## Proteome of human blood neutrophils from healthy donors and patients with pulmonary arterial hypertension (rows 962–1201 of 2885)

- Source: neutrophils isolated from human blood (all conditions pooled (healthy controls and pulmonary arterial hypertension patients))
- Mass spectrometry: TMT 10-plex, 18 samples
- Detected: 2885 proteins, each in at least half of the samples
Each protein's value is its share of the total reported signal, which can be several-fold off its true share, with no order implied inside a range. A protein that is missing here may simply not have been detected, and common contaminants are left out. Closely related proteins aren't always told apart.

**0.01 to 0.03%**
{"Symbol": "A1BG", "Name": "Alpha-1B-glycoprotein"}
{"Symbol": "ABR", "Name": "Active breakpoint cluster region-related protein"}
{"Symbol": "ACIN1", "Name": "Apoptotic chromatin condensation inducer in the nucleus"}
{"Symbol": "ACSL4", "Name": "Long-chain-fatty-acid--CoA ligase 4"}
{"Symbol": "ACSS1", "Name": "Acetyl-coenzyme A synthetase 2-like, mitochondrial"}
{"Symbol": "ADA", "Name": "Adenosine deaminase"}
{"Symbol": "ADAM10", "Name": "Disintegrin and metalloproteinase domain-containing protein 10"}
{"Symbol": "ADPGK", "Name": "ADP-dependent glucokinase"}
{"Symbol": "AGAP2", "Name": "Arf-GAP with GTPase, ANK repeat and PH domain-containing protein 2"}
{"Symbol": "AGO4", "Name": "Protein argonaute-4"}
{"Symbol": "AHSA1", "Name": "Activator of 90 kDa heat shock protein ATPase homolog 1"}
{"Symbol": "AIMP1", "Name": "Aminoacyl tRNA synthase complex-interacting multifunctional protein 1"}
{"Symbol": "ALDH6A1", "Name": "Methylmalonate-semialdehyde/malonate-semialdehyde dehydrogenase [acylating], mitochondrial"}
{"Symbol": "ALYREF", "Name": "THO complex subunit 4"}
{"Symbol": "APIP", "Name": "Methylthioribulose-1-phosphate dehydratase"}
{"Symbol": "ARHGAP45", "Name": "Rho GTPase-activating protein 45"}
{"Symbol": "ARHGEF18", "Name": "Rho guanine nucleotide exchange factor 18"}
{"Symbol": "ARSA", "Name": "Arylsulfatase A"}
{"Symbol": "ATG3", "Name": "Ubiquitin-like-conjugating enzyme ATG3"}
{"Symbol": "ATP2B4", "Name": "Plasma membrane calcium-transporting ATPase 4"}
{"Symbol": "ATP5IF1", "Name": "ATPase inhibitor, mitochondrial"}
{"Symbol": "BAX", "Name": "Apoptosis regulator BAX"}
{"Symbol": "C11orf54", "Name": "Ester hydrolase C11orf54"}
{"Symbol": "C4B", "Name": "Complement C4-B"}
{"Symbol": "CAMK2G", "Name": "Calcium/calmodulin-dependent protein kinase type II subunit gamma"}
{"Symbol": "CAND1", "Name": "Cullin-associated NEDD8-dissociated protein 1"}
{"Symbol": "CD47", "Name": "Leukocyte surface antigen CD47"}
{"Symbol": "CEMIP2", "Name": "Cell surface hyaluronidase CEMIP2"}
{"Symbol": "CERT1", "Name": "Ceramide transfer protein"}
{"Symbol": "CES1", "Name": "Liver carboxylesterase 1"}
{"Symbol": "CHCHD3", "Name": "Coiled-coil-helix-coiled-coil-helix domain-containing protein 3, mitochondrial"}
{"Symbol": "CHID1", "Name": "Chitinase domain-containing protein 1"}
{"Symbol": "CHMP4B", "Name": "Charged multivesicular body protein 4b"}
{"Symbol": "COPS3", "Name": "COP9 signalosome complex subunit 3"}
{"Symbol": "CORO1B", "Name": "Coronin-1B"}
{"Symbol": "CP", "Name": "Ceruloplasmin"}
{"Symbol": "CPSF6", "Name": "Cleavage and polyadenylation specificity factor subunit 6"}
{"Symbol": "CRYBG1", "Name": "Beta/gamma crystallin domain-containing protein 1"}
{"Symbol": "CSRP1", "Name": "Cysteine and glycine-rich protein 1"}
{"Symbol": "CYBA", "Name": "Cytochrome b-245 light chain"}
{"Symbol": "DAPK2", "Name": "Death-associated protein kinase 2"}
{"Symbol": "DCTN2", "Name": "Dynactin subunit 2"}
{"Symbol": "DDOST", "Name": "Dolichyl-diphosphooligosaccharide--protein glycosyltransferase 48 kDa subunit"}
{"Symbol": "DECR1", "Name": "2,4-dienoyl-CoA reductase [(3E)-enoyl-CoA-producing], mitochondrial"}
{"Symbol": "DEK", "Name": "Protein DEK"}
{"Symbol": "DHRS7", "Name": "Dehydrogenase/reductase SDR family member 7"}
{"Symbol": "DNAJA1", "Name": "DnaJ homolog subfamily A member 1"}
{"Symbol": "DPP7", "Name": "Dipeptidyl peptidase 2"}
{"Symbol": "DPYSL2", "Name": "Dihydropyrimidinase-related protein 2"}
{"Symbol": "DYNC1I2", "Name": "Cytoplasmic dynein 1 intermediate chain 2"}
{"Symbol": "DYNC1LI1", "Name": "Cytoplasmic dynein 1 light intermediate chain 1"}
{"Symbol": "ECHS1", "Name": "Enoyl-CoA hydratase, mitochondrial"}
{"Symbol": "EIF3B", "Name": "Eukaryotic translation initiation factor 3 subunit B"}
{"Symbol": "EIF3CL", "Name": "Eukaryotic translation initiation factor 3 subunit C-like protein"}
{"Symbol": "EIF3D", "Name": "Eukaryotic translation initiation factor 3 subunit D"}
{"Symbol": "EIF3S3", "Name": "Eukaryotic translation initiation factor 3 subunit H"}
{"Symbol": "EIF4A2", "Name": "Eukaryotic initiation factor 4A-II"}
{"Symbol": "EIF5B", "Name": "Eukaryotic translation initiation factor 5B"}
{"Symbol": "ELOC", "Name": "Elongin-C"}
{"Symbol": "EMC1", "Name": "ER membrane protein complex subunit 1"}
{"Symbol": "EPS15L1", "Name": "Epidermal growth factor receptor substrate 15-like 1"}
{"Symbol": "ERLIN1", "Name": "Erlin-1"}
{"Symbol": "ERLIN2", "Name": "Erlin-2"}
{"Symbol": "FBL", "Name": "rRNA 2'-O-methyltransferase fibrillarin"}
{"Symbol": "FDPS", "Name": "Farnesyl pyrophosphate synthase"}
{"Symbol": "FKBP5", "Name": "Peptidyl-prolyl cis-trans isomerase FKBP5"}
{"Symbol": "FTL", "Name": "Ferritin light chain"}
{"Symbol": "FUCA1", "Name": "Tissue alpha-L-fucosidase"}
{"Symbol": "FUS", "Name": "RNA-binding protein FUS"}
{"Symbol": "GALC", "Name": "Galactocerebrosidase"}
{"Symbol": "GALNS", "Name": "N-acetylgalactosamine-6-sulfatase"}
{"Symbol": "GBA", "Name": "Glucosylceramidase"}
{"Symbol": "GBP1", "Name": "Guanylate-binding protein 1"}
{"Symbol": "GGA3", "Name": "ADP-ribosylation factor-binding protein GGA3"}
{"Symbol": "GLA", "Name": "Alpha-galactosidase A"}
{"Symbol": "GLO1", "Name": "Lactoylglutathione lyase"}
{"Symbol": "GLRX", "Name": "Glutaredoxin-1"}
{"Symbol": "GLYR1", "Name": "Cytokine-like nuclear factor N-PAC"}
{"Symbol": "GMPPA", "Name": "Mannose-1-phosphate guanylyltransferase regulatory subunit alpha"}
{"Symbol": "GMPPB", "Name": "Mannose-1-phosphate guanylyltransferase catalytic subunit beta"}
{"Symbol": "GOLGA4", "Name": "Golgin subfamily A member 4"}
{"Symbol": "GPS1", "Name": "COP9 signalosome complex subunit 1"}
{"Symbol": "GPX1", "Name": "Glutathione peroxidase 1"}
{"Symbol": "GSTK1", "Name": "Glutathione S-transferase kappa 1"}
{"Symbol": "GSTM1", "Name": "Glutathione S-transferase Mu 1"}
{"Symbol": "H2AZ1", "Name": "Histone H2A.Z"}
{"Symbol": "H3C1", "Name": "Histone H3.1"}
{"Symbol": "HAGH", "Name": "Hydroxyacylglutathione hydrolase, mitochondrial"}
{"Symbol": "HDAC2", "Name": "Histone deacetylase 2"}
{"Symbol": "HGS", "Name": "Hepatocyte growth factor-regulated tyrosine kinase substrate"}
{"Symbol": "HMOX2", "Name": "Heme oxygenase 2"}
{"Symbol": "HNRNPF", "Name": "Heterogeneous nuclear ribonucleoprotein F"}
{"Symbol": "HP1BP3", "Name": "Heterochromatin protein 1-binding protein 3"}
{"Symbol": "HPRT1", "Name": "Hypoxanthine-guanine phosphoribosyltransferase"}
{"Symbol": "HSPA4L", "Name": "Heat shock 70 kDa protein 4L"}
{"Symbol": "IAH1", "Name": "Isoamyl acetate-hydrolyzing esterase 1 homolog"}
{"Symbol": "IARS1", "Name": "Isoleucine--tRNA ligase, cytoplasmic"}
{"Symbol": "IARS2", "Name": "Isoleucine--tRNA ligase, mitochondrial"}
{"Symbol": "IGKC", "Name": "Immunoglobulin kappa constant"}
{"Symbol": "IMPA1", "Name": "Inositol monophosphatase 1"}
{"Symbol": "ITSN2", "Name": "Intersectin-2"}
{"Symbol": "KLC1", "Name": "Kinesin light chain 1"}
{"Symbol": "KRAS", "Name": "GTPase KRas"}
{"Symbol": "KTN1", "Name": "Kinectin"}
{"Symbol": "LRG1", "Name": "Leucine-rich alpha-2-glycoprotein"}
{"Symbol": "LRPAP1", "Name": "Alpha-2-macroglobulin receptor-associated protein"}
{"Symbol": "LRRC59", "Name": "Leucine-rich repeat-containing protein 59"}
{"Symbol": "LTB4R", "Name": "Leukotriene B4 receptor 1"}
{"Symbol": "MACROH2A2", "Name": "Core histone macro-H2A.2"}
{"Symbol": "MAP2K3", "Name": "Dual specificity mitogen-activated protein kinase kinase 3"}
{"Symbol": "MAPKAPK3", "Name": "MAP kinase-activated protein kinase 3"}
{"Symbol": "MAT2B", "Name": "Methionine adenosyltransferase 2 subunit beta"}
{"Symbol": "MCEMP1", "Name": "Mast cell-expressed membrane protein 1"}
{"Symbol": "MLKL", "Name": "Mixed lineage kinase domain-like protein"}
{"Symbol": "MTAP", "Name": "S-methyl-5'-thioadenosine phosphorylase"}
{"Symbol": "NAA15", "Name": "N-alpha-acetyltransferase 15, NatA auxiliary subunit"}
{"Symbol": "NADK", "Name": "NAD kinase"}
{"Symbol": "NARS1", "Name": "Asparagine--tRNA ligase, cytoplasmic"}
{"Symbol": "NASP", "Name": "Nuclear autoantigenic sperm protein"}
{"Symbol": "NDUFC2", "Name": "NADH dehydrogenase [ubiquinone] 1 subunit C2"}
{"Symbol": "NDUFS3", "Name": "NADH dehydrogenase [ubiquinone] iron-sulfur protein 3, mitochondrial"}
{"Symbol": "NIT1", "Name": "Deaminated glutathione amidase"}
{"Symbol": "NNT", "Name": "NAD(P) transhydrogenase, mitochondrial"}
{"Symbol": "NPM1", "Name": "Nucleophosmin"}
{"Symbol": "NRBF2", "Name": "Nuclear receptor-binding factor 2"}
{"Symbol": "NT5C2", "Name": "Cytosolic purine 5'-nucleotidase"}
{"Symbol": "OSBP", "Name": "Oxysterol-binding protein 1"}
{"Symbol": "OXSR1", "Name": "Serine/threonine-protein kinase OSR1"}
{"Symbol": "PCBP1", "Name": "Poly(rC)-binding protein 1"}
{"Symbol": "PDS5B", "Name": "Sister chromatid cohesion protein PDS5 homolog B"}
{"Symbol": "PEX11B", "Name": "Peroxisomal membrane protein 11B"}
{"Symbol": "PGGT1B", "Name": "Geranylgeranyl transferase type-1 subunit beta"}
{"Symbol": "PGP", "Name": "Glycerol-3-phosphate phosphatase"}
{"Symbol": "PHB1", "Name": "Prohibitin 1"}
{"Symbol": "PITHD1", "Name": "PITH domain-containing protein 1"}
{"Symbol": "PKN1", "Name": "Serine/threonine-protein kinase N1"}
{"Symbol": "PLAA", "Name": "Phospholipase A-2-activating protein"}
{"Symbol": "PLCL2", "Name": "Inactive phospholipase C-like protein 2"}
{"Symbol": "PLIN3", "Name": "Perilipin-3"}
{"Symbol": "PLPBP", "Name": "Pyridoxal phosphate homeostasis protein"}
{"Symbol": "PPM1A", "Name": "Protein phosphatase 1A"}
{"Symbol": "PPP1CA", "Name": "Serine/threonine-protein phosphatase PP1-alpha catalytic subunit"}
{"Symbol": "PPP1R8", "Name": "Nuclear inhibitor of protein phosphatase 1"}
{"Symbol": "PRDX2", "Name": "Peroxiredoxin-2"}
{"Symbol": "PRDX3", "Name": "Thioredoxin-dependent peroxide reductase, mitochondrial"}
{"Symbol": "PRKAA1", "Name": "5'-AMP-activated protein kinase catalytic subunit alpha-1"}
{"Symbol": "PRPS2", "Name": "Ribose-phosphate pyrophosphokinase 2"}
{"Symbol": "PSD4", "Name": "PH and SEC7 domain-containing protein 4"}
{"Symbol": "PSMB2", "Name": "Proteasome subunit beta type-2"}
{"Symbol": "PSMB5", "Name": "Proteasome subunit beta type-5"}
{"Symbol": "PSMB9", "Name": "Proteasome subunit beta type-9"}
{"Symbol": "PSMC1", "Name": "26S proteasome regulatory subunit 4"}
{"Symbol": "PSMD10", "Name": "26S proteasome non-ATPase regulatory subunit 10"}
{"Symbol": "PSMD14", "Name": "26S proteasome non-ATPase regulatory subunit 14"}
{"Symbol": "PTPA", "Name": "Serine/threonine-protein phosphatase 2A activator"}
{"Symbol": "PTPN1", "Name": "Tyrosine-protein phosphatase non-receptor type 1"}
{"Symbol": "PTPRE", "Name": "Receptor-type tyrosine-protein phosphatase epsilon"}
{"Symbol": "PTX3", "Name": "Pentraxin-related protein PTX3"}
{"Symbol": "PUF60", "Name": "Poly(U)-binding-splicing factor PUF60"}
{"Symbol": "PYCARD", "Name": "Apoptosis-associated speck-like protein containing a CARD"}
{"Symbol": "QPCT", "Name": "Glutaminyl-peptide cyclotransferase"}
{"Symbol": "RAB13", "Name": "Ras-related protein Rab-13"}
{"Symbol": "RAB1B", "Name": "Ras-related protein Rab-1B"}
{"Symbol": "RAB32", "Name": "Ras-related protein Rab-32"}
{"Symbol": "RAB35", "Name": "Ras-related protein Rab-35"}
{"Symbol": "RAB3D", "Name": "Ras-related protein Rab-3D"}
{"Symbol": "RAB44", "Name": "Ras-related protein Rab-44"}
{"Symbol": "RAB4B", "Name": "Ras-related protein Rab-4B"}
{"Symbol": "RAD50", "Name": "DNA repair protein RAD50"}
{"Symbol": "RAE1", "Name": "mRNA export factor RAE1"}
{"Symbol": "RBBP7", "Name": "Histone-binding protein RBBP7"}
{"Symbol": "RBM39", "Name": "RNA-binding protein 39"}
{"Symbol": "RECQL", "Name": "ATP-dependent DNA helicase Q1"}
{"Symbol": "RGS18", "Name": "Regulator of G-protein signaling 18"}
{"Symbol": "RNASE2", "Name": "Non-secretory ribonuclease"}
{"Symbol": "RNASEH2B", "Name": "Ribonuclease H2 subunit B"}
{"Symbol": "RNF213", "Name": "E3 ubiquitin-protein ligase RNF213"}
{"Symbol": "RPL13", "Name": "Large ribosomal subunit protein eL13"}
{"Symbol": "RPL23A", "Name": "60S ribosomal protein L23a"}
{"Symbol": "RPL3", "Name": "Large ribosomal subunit protein uL3"}
{"Symbol": "RPL35A", "Name": "Large ribosomal subunit protein eL33"}
{"Symbol": "RPLP0", "Name": "Large ribosomal subunit protein uL10"}
{"Symbol": "RPS23", "Name": "Small ribosomal subunit protein uS12"}
{"Symbol": "RPS6", "Name": "Small ribosomal subunit protein eS6"}
{"Symbol": "RPS6KA1", "Name": "Ribosomal protein S6 kinase alpha-1"}
{"Symbol": "RPSA", "Name": "Small ribosomal subunit protein uS2"}
{"Symbol": "RRM1", "Name": "Ribonucleoside-diphosphate reductase large subunit"}
{"Symbol": "RUVBL2", "Name": "RuvB-like 2"}
{"Symbol": "SAE1", "Name": "SUMO-activating enzyme subunit 1"}
{"Symbol": "SART3", "Name": "Spliceosome associated factor 3, U4/U6 recycling protein"}
{"Symbol": "SEC23A", "Name": "Protein transport protein Sec23A"}
{"Symbol": "SEC63", "Name": "Translocation protein SEC63 homolog"}
{"Symbol": "SF3B2", "Name": "Splicing factor 3B subunit 2"}
{"Symbol": "SHMT2", "Name": "Serine hydroxymethyltransferase, mitochondrial"}
{"Symbol": "SIRT5", "Name": "NAD-dependent protein deacylase sirtuin-5, mitochondrial"}
{"Symbol": "SLC16A3", "Name": "Monocarboxylate transporter 4"}
{"Symbol": "SNAP23", "Name": "Synaptosomal-associated protein 23"}
{"Symbol": "SNRPB", "Name": "Small nuclear ribonucleoprotein-associated proteins B and B'"}
{"Symbol": "SOD1", "Name": "Superoxide dismutase [Cu-Zn]"}
{"Symbol": "SSRP1", "Name": "FACT complex subunit SSRP1"}
{"Symbol": "STAG2", "Name": "Cohesin subunit SA-2"}
{"Symbol": "STEAP4", "Name": "Metalloreductase STEAP4"}
{"Symbol": "STIM1", "Name": "Stromal interaction molecule 1"}
{"Symbol": "STXBP5", "Name": "Syntaxin-binding protein 5"}
{"Symbol": "SUGT1", "Name": "Protein SGT1 homolog"}
{"Symbol": "SUPT6H", "Name": "Transcription elongation factor SPT6"}
{"Symbol": "SYNE3", "Name": "Nesprin-3"}
{"Symbol": "TANGO2", "Name": "Transport and Golgi organization protein 2 homolog"}
{"Symbol": "TBXAS1", "Name": "Thromboxane-A synthase"}
{"Symbol": "TFAM", "Name": "Transcription factor A, mitochondrial"}
{"Symbol": "TIPRL", "Name": "TIP41-like protein"}
{"Symbol": "TMED9", "Name": "Transmembrane emp24 domain-containing protein 9"}
{"Symbol": "TMPO", "Name": "Lamina-associated polypeptide 2, isoforms beta/gamma"}
{"Symbol": "TNFAIP8", "Name": "Tumor necrosis factor alpha-induced protein 8"}
{"Symbol": "TOP2B", "Name": "DNA topoisomerase 2-beta"}
{"Symbol": "TSG101", "Name": "Tumor susceptibility gene 101 protein"}
{"Symbol": "TSSC1", "Name": "Protein TSSC1"}
{"Symbol": "TTLL12", "Name": "Tubulin--tyrosine ligase-like protein 12"}
{"Symbol": "TUBB", "Name": "Tubulin beta chain"}
{"Symbol": "TUBB4B", "Name": "Tubulin beta-4B chain"}
{"Symbol": "TXNL1", "Name": "Thioredoxin-like protein 1"}
{"Symbol": "UBA2", "Name": "SUMO-activating enzyme subunit 2"}
{"Symbol": "UBE2I", "Name": "SUMO-conjugating enzyme UBC9"}
{"Symbol": "UBE2M", "Name": "NEDD8-conjugating enzyme Ubc12"}
{"Symbol": "UCHL3", "Name": "Ubiquitin carboxyl-terminal hydrolase isozyme L3"}
{"Symbol": "VAPB", "Name": "Vesicle-associated membrane protein-associated protein B/C"}
{"Symbol": "VDAC3", "Name": "Voltage-dependent anion-selective channel protein 3"}
{"Symbol": "VNN1", "Name": "Pantetheinase"}
{"Symbol": "VPS33A", "Name": "Vacuolar protein sorting-associated protein 33A"}
{"Symbol": "VPS41", "Name": "Vacuolar protein sorting-associated protein 41 homolog"}
{"Symbol": "VPS4B", "Name": "Vacuolar protein sorting-associated protein 4B"}
{"Symbol": "WASF2", "Name": "Actin-binding protein WASF2"}
{"Symbol": "WBP2", "Name": "WW domain-binding protein 2"}
{"Symbol": "WDR44", "Name": "WD repeat-containing protein 44"}
{"Symbol": "WDR5", "Name": "WD repeat-containing protein 5"}
{"Symbol": "WIPF1", "Name": "WAS/WASL-interacting protein family member 1"}
{"Symbol": "YKT6", "Name": "Synaptobrevin homolog YKT6"}
{"Symbol": "ZC3HAV1", "Name": "Zinc finger CCCH-type antiviral protein 1"}
{"Symbol": "ZMPSTE24", "Name": "CAAX prenyl protease 1 homolog"}
{"Symbol": "ZZEF1", "Name": "Zinc finger ZZ-type and EF-hand domain-containing protein 1"}